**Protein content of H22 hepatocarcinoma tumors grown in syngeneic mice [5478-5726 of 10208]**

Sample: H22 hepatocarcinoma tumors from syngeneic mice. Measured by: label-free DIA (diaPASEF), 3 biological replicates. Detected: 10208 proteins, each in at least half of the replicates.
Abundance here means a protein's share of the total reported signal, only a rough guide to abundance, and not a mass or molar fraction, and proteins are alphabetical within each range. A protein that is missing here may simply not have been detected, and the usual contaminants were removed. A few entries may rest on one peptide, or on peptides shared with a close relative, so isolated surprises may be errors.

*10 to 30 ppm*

| Symbol | Description |
| --- | --- |
| Aagab | Alpha- and gamma-adaptin-binding protein p34 |
| Agtrap | Type-1 angiotensin II receptor-associated protein |
| Aim2 | Interferon-inducible protein AIM2 |
| Alg1 | Chitobiosyldiphosphodolichol beta-mannosyltransferase |
| Alg11 | GDP-Man:Man(3)GlcNAc(2)-PP-Dol alpha-1,2-mannosyltransferase |
| Amot | Angiomotin |
| Anapc2 | Anaphase-promoting complex subunit 2 |
| Apof | Apolipoprotein F |
| Atg2a | Autophagy-related protein 2 homolog A |
| Atp5if1 | ATPase inhibitor, mitochondrial |
| B3glct | Beta-1,3-glucosyltransferase |
| B4galt3 | Beta-1,4-galactosyltransferase 3 |
| Brd8 | Bromodomain-containing protein 8 |
| C2cd5 | C2 domain-containing protein 5 |
| Ca6 | Carbonic anhydrase 6 |
| Cacul1 | CDK2-associated and cullin domain-containing protein 1 |
| Camsap1 | Calmodulin-regulated spectrin-associated protein 1 |
| Casp9 | Caspase-9 |
| Ccm2 | Cerebral cavernous malformations protein 2 homolog |
| Cdk13 | Cyclin-dependent kinase 13 |
| Cetn1 | Centrin-1 |
| Cgnl1 | Cingulin-like protein 1 |
| Champ1 | Chromosome alignment-maintaining phosphoprotein 1 |
| Chst12 | Carbohydrate sulfotransferase 12 |
| Ciao2b | Cytosolic iron-sulfur assembly component 2B |
| Cox14 | Cytochrome c oxidase assembly protein COX14 |
| Ctbs | Di-N-acetylchitobiase |
| Cyp4f3 | Cytochrome P450 4F3 |
| Deup1 | Deuterosome assembly protein 1 |
| Dglucy | D-glutamate cyclase, mitochondrial |
| Dip2a | Disco-interacting protein 2 homolog A |
| Dnajc25 | DnaJ homolog subfamily C member 25 |
| Dram2 | DNA damage-regulated autophagy modulator protein 2 |
| Epdr1 | Mammalian ependymin-related protein 1 |
| Ercc2 | General transcription and DNA repair factor IIH helicase subunit XPD |
| Esam | Endothelial cell-selective adhesion molecule |
| Ets1 | Protein C-ets-1 |
| Gas7 | Growth arrest-specific protein 7 |
| Gpn1 | GPN-loop GTPase 1 |
| Gpn3 | GPN-loop GTPase 3 |
| Gstt1 | Glutathione S-transferase theta-1 |
| Hdhd3 | Haloacid dehalogenase-like hydrolase domain-containing protein 3 |
| Igfbp7 | Insulin-like growth factor-binding protein 7 |
| Ints12 | Integrator complex subunit 12 |
| Ipo13 | Importin-13 |
| Isca1 | Iron-sulfur cluster assembly 1 homolog, mitochondrial |
| Kifbp | KIF-binding protein |
| Lrp1b | Low-density lipoprotein receptor-related protein 1B |
| Macroh2a2 | Core histone macro-H2A.2 |
| Mcpt8 | Mast cell protease 8 |
| Med10 | Mediator of RNA polymerase II transcription subunit 10 |
| Mfn2 | Mitofusin-2 |
| Mgme1 | Mitochondrial genome maintenance exonuclease 1 |
| Mon1a | Vacuolar fusion protein MON1 homolog A |
| Mpg | DNA-3-methyladenine glycosylase |
| Mphosph8 | M-phase phosphoprotein 8 |
| Mrfap1 | MORF4 family-associated protein 1 |
| mt-Nd2 | NADH-ubiquinone oxidoreductase chain 2 |
| Mtm1 | Myotubularin |
| Nhlrc3 | NHL repeat-containing protein 3 |
| Nr2c2ap | Nuclear receptor 2C2-associated protein |
| Otud6b | Deubiquitinase OTUD6B |
| Pdpr | Pyruvate dehydrogenase phosphatase regulatory subunit, mitochondrial |
| Phf11 | PHD finger protein 11 |
| Plet1 | Placenta-expressed transcript 1 protein |
| Q8R3Y5 | Uncharacterized protein C19orf47 homolog |
| Q9CRC3 | UPF0235 protein C15orf40 homolog |
| Rab44 | Ras-related protein Rab-44 |
| Rbpms2 | RNA-binding protein with multiple splicing 2 |
| Rlig1 | RNA ligase 1 |
| Rnf13 | E3 ubiquitin-protein ligase RNF13 |
| Rnf31 | E3 ubiquitin-protein ligase RNF31 |
| Rsad2 | S-adenosylmethionine-dependent nucleotide dehydratase RSAD2 |
| Sar1a | Small COPII coat GTPase SAR1A |
| Sc5d | Lathosterol oxidase |
| Sdhaf4 | Succinate dehydrogenase assembly factor 4, mitochondrial |
| Setd1a | Histone-lysine N-methyltransferase SETD1A |
| Sidt2 | SID1 transmembrane family member 2 |
| Slc35b1 | Solute carrier family 35 member B1 |
| Smad3 | Mothers against decapentaplegic homolog 3 |
| Snx30 | Sorting nexin-30 |
| Sra1 | Steroid receptor RNA activator 1 |
| Srd5a3 | Polyprenal reductase |
| Stard3 | StAR-related lipid transfer protein 3 |
| Steep1 | STING ER exit protein |
| Stxbp5 | Syntaxin-binding protein 5 |
| Tacc2 | Transforming acidic coiled-coil-containing protein 2 |
| Taf2 | Transcription initiation factor TFIID subunit 2 |
| Taf5 | Transcription initiation factor TFIID subunit 5 |
| Tbc1d5 | TBC1 domain family member 5 |
| Telo2 | Telomere length regulation protein TEL2 homolog |
| Trim21 | E3 ubiquitin-protein ligase TRIM21 |
| Trmt1l | tRNA (guanine(27)-N(2))-dimethyltransferase |
| Tut4 | Terminal uridylyltransferase 4 |
| Usf2 | Upstream stimulatory factor 2 |
| Usp40 | Ubiquitin carboxyl-terminal hydrolase 40 |
| Utp11 | Probable U3 small nucleolar RNA-associated protein 11 |
| Vps50 | Syndetin |
| Vsig10 | V-set and immunoglobulin domain-containing protein 10 |
| Vti1a | Vesicle transport through interaction with t-SNAREs homolog 1A |
| Wdr83 | WD repeat domain-containing protein 83 |
| Zdhhc20 | Palmitoyltransferase ZDHHC20 |
| Zfp91 | E3 ubiquitin-protein ligase ZFP91 |
| Znf280c | Zinc finger protein 280C |
| Znf326 | DBIRD complex subunit ZNF326 |
| Zyg11b | Protein zyg-11 homolog B |

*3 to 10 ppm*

| Symbol | Protein |
| --- | --- |
| Aen | Apoptosis-enhancing nuclease |
| Agpat3 | 1-acyl-sn-glycerol-3-phosphate acyltransferase gamma |
| Akap13 | A-kinase anchor protein 13 |
| Anapc10 | Anaphase-promoting complex subunit 10 |
| Anapc16 | Anaphase-promoting complex subunit 16 |
| Ankmy2 | Ankyrin repeat and MYND domain-containing protein 2 |
| Ankrd54 | Ankyrin repeat domain-containing protein 54 |
| Ap3s2 | AP-3 complex subunit sigma-2 |
| Arb2a | Cotranscriptional regulator ARB2A |
| Asb6 | Ankyrin repeat and SOCS box protein 6 |
| Atf7ip | Activating transcription factor 7-interacting protein 1 |
| B4galt7 | Beta-1,4-galactosyltransferase 7 |
| Blm | RecQ-like DNA helicase BLM |
| Borcs5 | BLOC-1-related complex subunit 5 |
| Cebpb | CCAAT/enhancer-binding protein beta |
| Celf2 | CUGBP Elav-like family member 2 |
| Chd2 | Chromodomain-helicase-DNA-binding protein 2 |
| Clcn3 | H(+)/Cl(-) exchange transporter 3 |
| Clec6a | C-type lectin domain family 6 member A |
| Cnnm3 | Metal transporter CNNM3 |
| Cnpy3 | Protein canopy homolog 3 |
| Cpa3 | Mast cell carboxypeptidase A |
| Cps1 | Carbamoyl-phosphate synthase [ammonia], mitochondrial |
| Crocc | Rootletin |
| Cryl1 | Lambda-crystallin homolog |
| Cwc25 | Pre-mRNA-splicing factor CWC25 homolog |
| Cxcl10 | C-X-C motif chemokine 10 |
| Dgke | Diacylglycerol kinase epsilon |
| Dnttip1 | Deoxynucleotidyltransferase terminal-interacting protein 1 |
| Dock1 | Dedicator of cytokinesis protein 1 |
| E2f4 | Transcription factor E2F4 |
| Eloa | Elongin-A |
| Elovl5 | Very long chain fatty acid elongase 5 |
| Eno2 | Gamma-enolase |
| Epb42 | Protein 4.2 |
| Esrp2 | Epithelial splicing regulatory protein 2 |
| F8a1 | 40-kDa huntingtin-associated protein |
| Ggh | Gamma-glutamyl hydrolase |
| Ghdc | GH3 domain-containing protein |
| Glce | D-glucuronyl C5-epimerase |
| Gnptg | N-acetylglucosamine-1-phosphotransferase subunit gamma |
| Gpsm1 | G-protein-signaling modulator 1 |
| Gstm5 | Glutathione S-transferase Mu 5 |
| Hmgcs2 | Hydroxymethylglutaryl-CoA synthase, mitochondrial |
| Hook2 | Protein Hook homolog 2 |
| Hsd17b8 | (3R)-3-hydroxyacyl-CoA dehydrogenase |
| Igf1r | Insulin-like growth factor 1 receptor |
| Ikzf1 | DNA-binding protein Ikaros |
| Il4i1 | L-amino-acid oxidase |
| Inpp5b | Type II inositol 1,4,5-trisphosphate 5-phosphatase |
| Iqsec2 | IQ motif and SEC7 domain-containing protein 2 |
| Itfg2 | KICSTOR complex protein ITFG2 |
| Kcnab1 | Voltage-gated potassium channel subunit beta-1 |
| Kdm5a | Lysine-specific demethylase 5A |
| Knstrn | Small kinetochore-associated protein |
| Kyat1 | Kynurenine--oxoglutarate transaminase 1 |
| Lox | Protein-lysine 6-oxidase |
| Lpxn | Leupaxin |
| Macrod1 | ADP-ribose glycohydrolase MACROD1 |
| Mafk | Transcription factor MafK |
| Map2k7 | Dual specificity mitogen-activated protein kinase kinase 7 |
| Max | Protein max |
| Mblac1 | Metallo-beta-lactamase domain-containing protein 1 |
| Mcl1 | Induced myeloid leukemia cell differentiation protein Mcl-1 homolog |
| Med9 | Mediator of RNA polymerase II transcription subunit 9 |
| Mgll | Monoglyceride lipase |
| Mier1 | Mesoderm induction early response protein 1 |
| Mis18bp1 | Mis18-binding protein 1 |
| Mrps12 | Small ribosomal subunit protein uS12m |
| Myo1a | Unconventional myosin-Ia |
| Myrf | Myelin regulatory factor |
| Ncor2 | Nuclear receptor corepressor 2 |
| Nf1 | Neurofibromin |
| Nmes1 | Normal mucosa of esophagus-specific gene 1 protein |
| Nsmce2 | E3 SUMO-protein ligase NSE2 |
| Nup210 | Nuclear pore membrane glycoprotein 210 |
| Oas1a | 2'-5'-oligoadenylate synthase 1A |
| P01878 | Ig alpha chain C region |
| Parp12 | Protein mono-ADP-ribosyltransferase PARP12 |
| Parp3 | Protein mono-ADP-ribosyltransferase PARP3 |
| Pex6 | Peroxisomal ATPase PEX6 |
| Phf2 | Lysine-specific demethylase PHF2 |
| Pign | GPI ethanolamine phosphate transferase 1 |
| Pigo | GPI ethanolamine phosphate transferase 3, catalytic subunit |
| Pigw | Glucosaminyl-phosphatidylinositol-acyltransferase PIGW |
| Plin1 | Perilipin-1 |
| Plxnb3 | Plexin-B3 |
| Polr3b | DNA-directed RNA polymerase III subunit RPC2 |
| Prkg1 | cGMP-dependent protein kinase 1 |
| Prnp | Major prion protein |
| Prodh | Proline dehydrogenase 1, mitochondrial |
| Ptgfrn | Prostaglandin F2 receptor negative regulator |
| Q3U6N9 | UPF0488 protein C8orf33 homolog |
| Q8VE95 | UPF0598 protein C8orf82 homolog |
| Rab3il1 | Guanine nucleotide exchange factor for Rab-3A |
| Rad52 | DNA repair protein RAD52 homolog |
| Rce1 | CAAX prenyl protease 2 |
| Rdh13 | Retinol dehydrogenase 13 |
| Rhbdd1 | Rhomboid-related protein 4 |
| Rpusd2 | Pseudouridylate synthase RPUSD2 |
| Rufy2 | RUN and FYVE domain-containing protein 2 |
| Runx2 | Runt-related transcription factor 2 |
| Rybp | RING1 and YY1-binding protein |
| Scd1 | Acyl-CoA desaturase 1 |
| Sdsl | Serine dehydratase-like |
| Senp1 | Sentrin-specific protease 1 |
| Slc30a6 | Zinc transporter 6 |
| Slc35f6 | Solute carrier family 35 member F6 |
| Slc41a3 | Solute carrier family 41 member 3 |
| Slc4a2 | Anion exchange protein 2 |
| Smg6 | Telomerase-binding protein EST1A |
| Smpd2 | Sphingomyelin phosphodiesterase 2 |
| Stx11 | Syntaxin-11 |
| Stx16 | Syntaxin-16 |
| Synrg | Synergin gamma |
| Taf6 | Transcription initiation factor TFIID subunit 6 |
| Taf7 | Transcription initiation factor TFIID subunit 7 |
| Tfe3 | Transcription factor E3 |
| Tgfbr3 | Transforming growth factor beta receptor type 3 |
| Timp3 | Metalloproteinase inhibitor 3 |
| Tle3 | Transducin-like enhancer protein 3 |
| Tmed3 | Transmembrane emp24 domain-containing protein 3 |
| Tmem192 | Transmembrane protein 192 |
| Tmem201 | Transmembrane protein 201 |
| Tmem9 | Proton-transporting V-type ATPase complex assembly regulator TMEM9 |
| Tns2 | Tensin-2 |
| Tprkb | EKC/KEOPS complex subunit Tprkb |
| Ttc5 | Tetratricopeptide repeat protein 5 |
| Ttf2 | Transcription termination factor 2 |
| Tti1 | TELO2-interacting protein 1 homolog |
| Tuba8 | Tubulin alpha-8 chain |
| Ubp1 | Upstream-binding protein 1 |
| Ubr7 | Putative E3 ubiquitin-protein ligase UBR7 |
| Ugt1a6 | UDP-glucuronosyltransferase 1A6 |
| Unk | RING finger protein unkempt homolog |
| Usf1 | Upstream stimulatory factor 1 |
| Vcam1 | Vascular cell adhesion protein 1 |
| Vma12 | Vacuolar ATPase assembly protein VMA12 |
| Vps37b | Vacuolar protein sorting-associated protein 37B |
| Vwa1 | von Willebrand factor A domain-containing protein 1 |
| Wdr81 | WD repeat-containing protein 81 |
| Xkr6 | XK-related protein 6 |
| Zdhhc21 | Palmitoyltransferase ZDHHC21 |